## Drosophila melanogaster CPT2 (Carnitine palmitoyltransferase 2)

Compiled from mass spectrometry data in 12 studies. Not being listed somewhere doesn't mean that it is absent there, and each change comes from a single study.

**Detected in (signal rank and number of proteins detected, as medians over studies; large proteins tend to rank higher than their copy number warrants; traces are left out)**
S2R+ cells [no. 720 of 4200 (1 study)]
flight muscle [no. 560 of 2200 (1 study)]
larva [no. 870 of 5100 (2 studies, 320 to 1400)]
head [no. 1000 of 5100 (2 studies, 670 to 1400)]
whole body [no. 1100 of 4300 (2 studies, 980 to 1200)]
embryo [no. 660 of 1600 (1 study)]
prepupa [no. 1900 of 6900 (1 study)]
testis [no. 2700 of 5700 (1 study)]

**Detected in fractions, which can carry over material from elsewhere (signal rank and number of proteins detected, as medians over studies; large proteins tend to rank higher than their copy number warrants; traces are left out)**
S2 cells, lipid droplets [no. 330 of 4100 (1 study)]

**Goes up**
POLγ exonuclease-deficient mtDNA mutator vs tamas wild-type control — fat body of third instar Drosophila melanogaster larvae — 1.6-fold (n=4)
P. entomophila infection (6 h) vs uninfected — dissected guts of adult male Drosophila melanogaster — 1.8-fold (n=5)
P. entomophila infection (16 h) vs uninfected — dissected guts of adult male Drosophila melanogaster — 1.8-fold (n=5)
P. entomophila infection (16 h) vs uninfected — dissected guts of adult female Drosophila melanogaster — 2-fold (n=5)

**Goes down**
salm knockdown vs wild type — indirect flight muscles of adult Drosophila melanogaster — 1.8-fold (n=2)

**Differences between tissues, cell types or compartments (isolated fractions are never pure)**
jump muscle vs flight muscle — Drosophila melanogaster — 2.8-fold lower (n=2)